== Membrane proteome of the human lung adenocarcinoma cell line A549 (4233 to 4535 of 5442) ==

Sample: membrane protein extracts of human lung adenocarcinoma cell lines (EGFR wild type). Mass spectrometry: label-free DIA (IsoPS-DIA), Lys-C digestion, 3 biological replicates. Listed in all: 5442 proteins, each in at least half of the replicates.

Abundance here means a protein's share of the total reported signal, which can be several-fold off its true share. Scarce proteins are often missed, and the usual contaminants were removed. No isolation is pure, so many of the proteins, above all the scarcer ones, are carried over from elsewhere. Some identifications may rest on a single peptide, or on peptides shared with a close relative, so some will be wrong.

rank	gene_name	description	share (ppm)
4233	DIAPH1	Protein diaphanous homolog 1	6.8
4234	POLD1	DNA polymerase delta catalytic subunit	6.8
4235	ALDH16A1	Aldehyde dehydrogenase family 16 member A1	6.8
4236	BLZF1	Golgin-45	6.8
4237	RHOD	Rho-related GTP-binding protein RhoD	6.7
4238	MIX23	Protein MIX23	6.7
4239	DTD1	D-aminoacyl-tRNA deacylase 1	6.7
4240	MYORG	Myogenesis-regulating glycosidase	6.7
4241	HECTD4	Probable E3 ubiquitin-protein ligase HECTD4	6.7
4242	AP1G2	AP-1 complex subunit gamma-like 2	6.7
4243	SMARCAD1	SWI/SNF-related matrix-associated actin-dependent regulator of chromatin subfamily A containing DEAD/H box 1	6.7
4244	FERMT1	Fermitin family homolog 1	6.7
4245	SCAF4	SR-related and CTD-associated factor 4	6.7
4246	HERC2	E3 ubiquitin-protein ligase HERC2	6.7
4247	TBC1D24	TBC1 domain family member 24	6.7
4248	SPATS2L	SPATS2-like protein	6.7
4249	PNP	Purine nucleoside phosphorylase	6.7
4250	MINK1	Misshapen-like kinase 1	6.7
4251	PIP4K2A	Phosphatidylinositol 5-phosphate 4-kinase type-2 alpha	6.7
4252	PGAP6	Post-GPI attachment to proteins factor 6	6.7
4253	WBP11	WW domain-binding protein 11	6.7
4254	FAR2	Fatty acyl-CoA reductase 2	6.6
4255	SLC6A17	Sodium-dependent neutral amino acid transporter SLC6A17	6.6
4256	RBMX2	RNA-binding motif protein, X-linked 2	6.6
4257	MCTS1	Malignant T-cell-amplified sequence 1	6.6
4258	TBC1D10B	TBC1 domain family member 10B	6.6
4259	TXNDC9	Thioredoxin domain-containing protein 9	6.6
4260	CASP8	Caspase-8	6.6
4261	CDC5L	Cell division cycle 5-like protein	6.6
4262	KITLG	Kit ligand	6.6
4263	SLC16A5	Monocarboxylate transporter 6	6.6
4264	LLGL1	Lethal(2) giant larvae protein homolog 1	6.6
4265	GLIPR1	Glioma pathogenesis-related protein 1	6.6
4266	GLO1	Lactoylglutathione lyase	6.6
4267	GOLGA3	Golgin subfamily A member 3	6.6
4268	MANSC1	MANSC domain-containing protein 1	6.6
4269	NOP14	Nucleolar protein 14	6.6
4270	WASHC4	WASH complex subunit 4	6.6
4271	GPS2	G protein pathway suppressor 2	6.6
4272	TTC41P	Putative tetratricopeptide repeat protein 41	6.5
4273	UBASH3B	Ubiquitin-associated and SH3 domain-containing protein B	6.5
4274	ABR	Active breakpoint cluster region-related protein	6.5
4275	PDAP1	28 kDa heat- and acid-stable phosphoprotein	6.5
4276	STRIP1	Striatin-interacting protein 1	6.5
4277	TFIP11	Tuftelin-interacting protein 11	6.5
4278	CADM4	Cell adhesion molecule 4	6.5
4279	MTMR1	Phosphatidylinositol-3-phosphate phosphatase MTMR1	6.5
4280	KCNE4	Potassium voltage-gated channel subfamily E member 4	6.5
4281	NLRP2	NACHT, LRR and PYD domains-containing protein 2	6.5
4282	AIP	AH receptor-interacting protein	6.5
4283	PKN2	Serine/threonine-protein kinase N2	6.5
4284	POGLUT1	Protein O-glucosyltransferase 1	6.4
4285	TAF2	Transcription initiation factor TFIID subunit 2	6.4
4286	PLAU	Urokinase-type plasminogen activator	6.4
4287	HSPA12A	Heat shock 70 kDa protein 12A	6.4
4288	FAM120C	Constitutive coactivator of PPAR-gamma-like protein 2	6.4
4289	SLC25A42	Mitochondrial coenzyme A transporter SLC25A42	6.4
4290	ATAD2	ATPase family AAA domain-containing protein 2	6.4
4291	SEPHS1	Selenide, water dikinase 1	6.4
4292	GTF2H4	General transcription factor IIH subunit 4	6.4
4293	HDGFL2	Hepatoma-derived growth factor-related protein 2	6.4
4294	ZFYVE21	Zinc finger FYVE domain-containing protein 21	6.4
4295	UQCR10	Cytochrome b-c1 complex subunit 9	6.4
4296	ARHGEF1	Rho guanine nucleotide exchange factor 1	6.4
4297	UBE2O	(E3-independent) E2 ubiquitin-conjugating enzyme	6.4
4298	ANXA9	Annexin A9	6.4
4299	NHLH2	Helix-loop-helix protein 2	6.4
4300	METTL8	tRNA N(3)-cytidine methyltransferase METTL8, mitochondrial	6.4
4301	MEPCE	7SK snRNA methylphosphate capping enzyme	6.3
4302	BLTP3B	Bridge-like lipid transfer protein family member 3B	6.3
4303	NAE1	NEDD8-activating enzyme E1 regulatory subunit	6.3
4304	SVIL	Supervillin	6.3
4305	HEXIM1	Protein HEXIM1	6.3
4306	HDAC2	Histone deacetylase 2	6.3
4307	CLMN	Calmin	6.3
4308	PDCD10	Programmed cell death protein 10	6.3
4309	THADA	tRNA (32-2'-O)-methyltransferase regulator THADA	6.3
4310	LIG1	DNA ligase 1	6.3
4311	ARHGAP12	Rho GTPase-activating protein 12	6.3
4312	METTL1	tRNA (guanine-N(7)-)-methyltransferase	6.3
4313	B4GALT2	Beta-1,4-galactosyltransferase 2	6.3
4314	PCGF1	Polycomb group RING finger protein 1	6.2
4315	AFAP1	Actin filament-associated protein 1	6.2
4316	CCDC18	Coiled-coil domain-containing protein 18	6.2
4317	DNAJB4	DnaJ homolog subfamily B member 4	6.2
4318	CRB3	Protein crumbs homolog 3	6.2
4319	MAPK3	Mitogen-activated protein kinase 3	6.2
4320	SEC14L2	SEC14-like protein 2	6.2
4321	PLA2R1	Secretory phospholipase A2 receptor	6.2
4322	RRP9	U3 small nucleolar RNA-interacting protein 2	6.2
4323	SARNP	SAP domain-containing ribonucleoprotein	6.2
4324	GLUL	Glutamine synthetase	6.2
4325	DIAPH2	Protein diaphanous homolog 2	6.2
4326	MST1R	Macrophage-stimulating protein receptor	6.2
4327	PPL	Periplakin	6.2
4328	GNPNAT1	Glucosamine 6-phosphate N-acetyltransferase	6.2
4329	CLTB	Clathrin light chain B	6.2
4330	AKAP10	A-kinase anchor protein 10, mitochondrial	6.2
4331	VPS52	Vacuolar protein sorting-associated protein 52 homolog	6.2
4332	JAK2	Tyrosine-protein kinase JAK2	6.2
4333	EIF4H	Eukaryotic translation initiation factor 4H	6.1
4334	NAA35	N-alpha-acetyltransferase 35, NatC auxiliary subunit	6.1
4335	OSBPL10	Oxysterol-binding protein-related protein 10	6.1
4336	WDR12	Ribosome biogenesis protein WDR12	6.1
4337	TLCD3A	TLC domain-containing protein 3A	6.1
4338	FGFR3	Fibroblast growth factor receptor 3	6.1
4339	ORC5	Origin recognition complex subunit 5	6.1
4340	POLD2	DNA polymerase delta subunit 2	6.1
4341	TRAF7	E3 ubiquitin-protein ligase TRAF7	6.1
4342	PHLDA3	Pleckstrin homology-like domain family A member 3	6.1
4343	GDAP2	Ganglioside-induced differentiation-associated protein 2	6.1
4344	UTP18	U3 small nucleolar RNA-associated protein 18 homolog	6
4345	ARHGAP39	Rho GTPase-activating protein 39	6
4346	FAM91A1	Protein FAM91A1	6
4347	RCE1	CAAX prenyl protease 2	6
4348	CPNE1	Copine-1	6
4349	RING1/RNF2	E3 ubiquitin-protein ligase RING1	6
4350	STXBP5	Syntaxin-binding protein 5	6
4351	IVD	Isovaleryl-CoA dehydrogenase, mitochondrial	6
4352	SULT1A3/SULT1A4	Sulfotransferase 1A3	6
4353	IFT122	Intraflagellar transport protein 122 homolog	6
4354	IWS1	Protein IWS1 homolog	6
4355	ANAPC10	Anaphase-promoting complex subunit 10	6
4356	TPM2	Tropomyosin beta chain	6
4357	TNS1	Tensin-1	6
4358	PRPF4	U4/U6 small nuclear ribonucleoprotein Prp4	6
4359	PFDN6	Prefoldin subunit 6	6
4360	AKT1	RAC-alpha serine/threonine-protein kinase	6
4361	ASAP1	Arf-GAP with SH3 domain, ANK repeat and PH domain-containing protein 1	6
4362	COG4	Conserved oligomeric Golgi complex subunit 4	5.9
4363	DMAC2	Distal membrane-arm assembly complex protein 2	5.9
4364	HINT1	Adenosine 5'-monophosphoramidase HINT1	5.9
4365	ORC3	Origin recognition complex subunit 3	5.9
4366	CACFD1	Calcium channel flower homolog	5.9
4367	ANK3	Ankyrin-3	5.9
4368	STRN3	Striatin-3	5.9
4369	STAMBP	STAM-binding protein	5.9
4370	GCC1	GRIP and coiled-coil domain-containing protein 1	5.9
4371	ACSM4	Acyl-coenzyme A synthetase ACSM4, mitochondrial	5.9
4372	PPP1R16A	Protein phosphatase 1 regulatory subunit 16A	5.9
4373	ELOVL2	Very long chain fatty acid elongase 2	5.9
4374	ICA1	Islet cell autoantigen 1	5.8
4375	FLCN	Folliculin	5.8
4376	APEX1	DNA repair nuclease/redox regulator APEX1	5.8
4377	ARFGAP1	ADP-ribosylation factor GTPase-activating protein 1	5.8
4378	MPP1	55 kDa erythrocyte membrane protein	5.8
4379	PRPF40B	Pre-mRNA-processing factor 40 homolog B	5.8
4380	KIFAP3	Kinesin-associated protein 3	5.8
4381	GIPC1	PDZ domain-containing protein GIPC1	5.8
4382	TMEM129	E3 ubiquitin-protein ligase TM129	5.8
4383	MARVELD2	MARVEL domain-containing protein 2	5.8
4384	GPX4	Phospholipid hydroperoxide glutathione peroxidase GPX4	5.8
4385	ABT1	Activator of basal transcription 1	5.8
4386	TUBB4B	Tubulin beta-4B chain	5.8
4387	VPS53	Vacuolar protein sorting-associated protein 53 homolog	5.8
4388	HLA-B	HLA class I histocompatibility antigen, B alpha chain	5.8
4389	SNX5	Sorting nexin-5	5.7
4390	GOLGA1	Golgin subfamily A member 1	5.7
4391	CPVL	Probable serine carboxypeptidase CPVL	5.7
4392	VWA1	von Willebrand factor A domain-containing protein 1	5.7
4393	SAMHD1	Deoxynucleoside triphosphate triphosphohydrolase SAMHD1	5.7
4394	COG2	Conserved oligomeric Golgi complex subunit 2	5.7
4395	GSK3B	Glycogen synthase kinase-3 beta	5.7
4396	HSD17B6	17-beta-hydroxysteroid dehydrogenase type 6	5.7
4397	PPIH	Peptidyl-prolyl cis-trans isomerase H	5.7
4398	POP4	Ribonuclease P protein subunit p29	5.7
4399	SFN	14-3-3 protein sigma	5.7
4400	ADO	2-aminoethanethiol dioxygenase	5.7
4401	SLC29A2	Equilibrative nucleoside transporter 2	5.7
4402	MR1	Major histocompatibility complex class I-related protein 1	5.7
4403	CD2BP2	CD2 antigen cytoplasmic tail-binding protein 2	5.7
4404	NELFB	Negative elongation factor B	5.7
4405	MKI67	Proliferation marker protein Ki-67	5.7
4406	BDH1	D-beta-hydroxybutyrate dehydrogenase, mitochondrial	5.7
4407	POLE	DNA polymerase epsilon catalytic subunit A	5.7
4408	STAU1	Double-stranded RNA-binding protein Staufen homolog 1	5.7
4409	PUS7	Pseudouridylate synthase 7 homolog	5.7
4410	NAA25	N-alpha-acetyltransferase 25, NatB auxiliary subunit	5.7
4411	SUPT6H	Transcription elongation factor SPT6	5.7
4412	ARPC1A	Actin-related protein 2/3 complex subunit 1A	5.7
4413	DCAF8	DDB1- and CUL4-associated factor 8	5.7
4414	CETN2	Centrin-2	5.7
4415	PIK3C2A	Phosphatidylinositol 4-phosphate 3-kinase C2 domain-containing subunit alpha	5.7
4416	ZC3H18	Zinc finger CCCH domain-containing protein 18	5.6
4417	CARMIL1	F-actin-uncapping protein LRRC16A	5.6
4418	USP29	Ubiquitin carboxyl-terminal hydrolase 29	5.6
4419	APRT	Adenine phosphoribosyltransferase	5.6
4420	FMO5	Flavin-containing monooxygenase 5	5.6
4421	SIK3	Serine/threonine-protein kinase SIK3	5.6
4422	XAB2	Pre-mRNA-splicing factor SYF1	5.6
4423	SDAD1	Protein SDA1 homolog	5.6
4424	ABCD2	ATP-binding cassette sub-family D member 2	5.6
4425	VPS37A	Vacuolar protein sorting-associated protein 37A	5.6
4426	WDR44	WD repeat-containing protein 44	5.6
4427	OSBPL9	Oxysterol-binding protein-related protein 9	5.6
4428	PLIN3	Perilipin-3	5.6
4429	UBE4B	Ubiquitin conjugation factor E4 B	5.6
4430	IFNGR2	Interferon gamma receptor 2	5.6
4431	ANKRD27	Ankyrin repeat domain-containing protein 27	5.6
4432	UBA5	Ubiquitin-like modifier-activating enzyme 5	5.6
4433	PAF1	RNA polymerase II-associated factor 1 homolog	5.6
4434	CPSF1	Cleavage and polyadenylation specificity factor subunit 1	5.5
4435	PKMYT1	Membrane-associated tyrosine- and threonine-specific cdc2-inhibitory kinase	5.5
4436	AP3S1	AP-3 complex subunit sigma-1	5.5
4437	MRPS6	Small ribosomal subunit protein bS6m	5.5
4438	TRIM56	E3 ubiquitin-protein ligase TRIM56	5.5
4439	DRG2	Developmentally-regulated GTP-binding protein 2	5.5
4440	TPD52L1	Tumor protein D53	5.5
4441	AATF	Protein AATF	5.5
4442	PEG10	Retrotransposon-derived protein PEG10	5.5
4443	SIN3A	Paired amphipathic helix protein Sin3a	5.5
4444	MPDZ	Multiple PDZ domain protein	5.5
4445	TSC2	Tuberin	5.5
4446	PPP1R9A	Neurabin-1	5.5
4447	RPA3	Replication protein A 14 kDa subunit	5.5
4448	FAM171B	Protein FAM171B	5.5
4449	NTS	Neurotensin/neuromedin N	5.5
4450	EIF4B	Eukaryotic translation initiation factor 4B	5.5
4451	INTS9	Integrator complex subunit 9	5.5
4452	SHMT1	Serine hydroxymethyltransferase, cytosolic	5.5
4453	SMARCC2	SWI/SNF complex subunit SMARCC2	5.4
4454	CLDN12	Claudin-12	5.4
4455	ATP13A4	Probable cation-transporting ATPase 13A4	5.4
4456	HEATR3	HEAT repeat-containing protein 3	5.4
4457	PRAME	Melanoma antigen preferentially expressed in tumors	5.4
4458	MEGF8	Multiple epidermal growth factor-like domains protein 8	5.4
4459	FKBP2	Peptidyl-prolyl cis-trans isomerase FKBP2	5.4
4460	PCNX3	Pecanex-like protein 3	5.4
4461	SUN1	SUN domain-containing protein 1	5.4
4462	GBE1	1,4-alpha-glucan-branching enzyme	5.4
4463	COMMD1	COMM domain-containing protein 1	5.4
4464	CUL3	Cullin-3	5.4
4465	MAP2K3	Dual specificity mitogen-activated protein kinase kinase 3	5.4
4466	GRIPAP1	GRIP1-associated protein 1	5.4
4467	MAP2K2	Dual specificity mitogen-activated protein kinase kinase 2	5.3
4468	LRIG1	Leucine-rich repeats and immunoglobulin-like domains protein 1	5.3
4469	KIF13B	Kinesin-like protein KIF13B	5.3
4470	OPTN	Optineurin	5.3
4471	ITGB3	Integrin beta-3	5.3
4472	TM2D3	TM2 domain-containing protein 3	5.3
4473	EEFSEC	Selenocysteine-specific elongation factor	5.3
4474	PHLDB2	Pleckstrin homology-like domain family B member 2	5.3
4475	ERCC6L	DNA excision repair protein ERCC-6-like	5.3
4476	TRAM2	Translocating chain-associated membrane protein 2	5.3
4477	TAOK3	Serine/threonine-protein kinase TAO3	5.3
4478	NCAPH	Condensin complex subunit 2	5.3
4479	ESF1	ESF1 homolog	5.3
4480	OGA	Protein O-GlcNAcase	5.3
4481	FHL1	Four and a half LIM domains protein 1	5.3
4482	ANAPC1	Anaphase-promoting complex subunit 1	5.3
4483	MCTP2	Multiple C2 and transmembrane domain-containing protein 2	5.3
4484	PLXNC1	Plexin-C1	5.3
4485	ZC3H7A	Zinc finger CCCH domain-containing protein 7A	5.3
4486	LRRC1	Leucine-rich repeat-containing protein 1	5.3
4487	CSK	Tyrosine-protein kinase CSK	5.3
4488	USP47	Ubiquitin carboxyl-terminal hydrolase 47	5.3
4489	CAVIN3	Caveolae-associated protein 3	5.3
4490	WDR82	WD repeat-containing protein 82	5.3
4491	ATP13A2	Polyamine-transporting ATPase 13A2	5.3
4492	DERA	Deoxyribose-phosphate aldolase	5.2
4493	SNX18	Sorting nexin-18	5.2
4494	TIA1	Cytotoxic granule associated RNA binding protein TIA1	5.2
4495	CCNB2	G2/mitotic-specific cyclin-B2	5.2
4496	ADA	Adenosine deaminase	5.2
4497	FHIP2A	FHF complex subunit HOOK interacting protein 2A	5.2
4498	SLCO4A1	Solute carrier organic anion transporter family member 4A1	5.2
4499	ITGA4	Integrin alpha-4	5.2
4500	ATG7	Ubiquitin-like modifier-activating enzyme ATG7	5.2
4501	CHD1L	Chromodomain-helicase-DNA-binding protein 1-like	5.2
4502	FNBP1	Formin-binding protein 1	5.2
4503	ARHGEF40	Rho guanine nucleotide exchange factor 40	5.2
4504	AP1S2	AP-1 complex subunit sigma-2	5.2
4505	ITGA9	Integrin alpha-9	5.2
4506	LRWD1	Leucine-rich repeat and WD repeat-containing protein 1	5.2
4507	RIPOR1	Rho family-interacting cell polarization regulator 1	5.2
4508	TXLNG	Gamma-taxilin	5.2
4509	NUP214	Nuclear pore complex protein Nup214	5.2
4510	EIF2B4	Translation initiation factor eIF2B subunit delta	5.2
4511	DYSF	Dysferlin	5.2
4512	MMP7	Matrilysin	5.2
4513	DDRGK1	DDRGK domain-containing protein 1	5.2
4514	DNAJC7	DnaJ homolog subfamily C member 7	5.2
4515	TAOK2	Serine/threonine-protein kinase TAO2	5.1
4516	CLCN4	H(+)/Cl(-) exchange transporter 4	5.1
4517	ZCRB1	Zinc finger CCHC-type and RNA-binding motif-containing protein 1	5.1
4518	SNRNP27	U4/U6.U5 small nuclear ribonucleoprotein 27 kDa protein	5.1
4519	TTMP	TPA-induced transmembrane protein	5.1
4520	XPNPEP1	Xaa-Pro aminopeptidase 1	5.1
4521	SLCO3A1	Solute carrier organic anion transporter family member 3A1	5.1
4522	LIMA1	LIM domain and actin-binding protein 1	5.1
4523	MYEF2	Myelin expression factor 2	5.1
4524	USP8	Ubiquitin carboxyl-terminal hydrolase 8	5.1
4525	STUB1	E3 ubiquitin-protein ligase CHIP	5.1
4526	RAB3B	Ras-related protein Rab-3B	5.1
4527	MAP7	Ensconsin	5.1
4528	SNRPC	U1 small nuclear ribonucleoprotein C	5.1
4529	DLGAP4	Disks large-associated protein 4	5
4530	CCDC6	Coiled-coil domain-containing protein 6	5
4531	TRMT1L	tRNA (guanine(27)-N(2))-dimethyltransferase	5
4532	ACP3	Prostatic acid phosphatase	5
4533	PIP4K2C	Phosphatidylinositol 5-phosphate 4-kinase type-2 gamma	5
4534	PCDH20	Protocadherin-20	5
4535	CSNK2B	Casein kinase II subunit beta	5